== Proteus mirabilis hisF Imidazole glycerol phosphate synthase subunit HisF ==

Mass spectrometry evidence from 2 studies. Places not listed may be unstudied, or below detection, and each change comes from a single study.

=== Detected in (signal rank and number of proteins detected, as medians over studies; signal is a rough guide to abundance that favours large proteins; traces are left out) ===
• biofilm (Proteus mirabilis with Escherichia coli); rank 1300 of 5300 (1 study)
• biofilm (Proteus mirabilis with Escherichia coli with Enterococcus faecalis); rank 1500 of 5700 (1 study)
• biofilm (Proteus mirabilis with Enterococcus faecalis); rank 1400 of 5000 (1 study)
• cultured cells; rank 1000 of 1700 (1 study)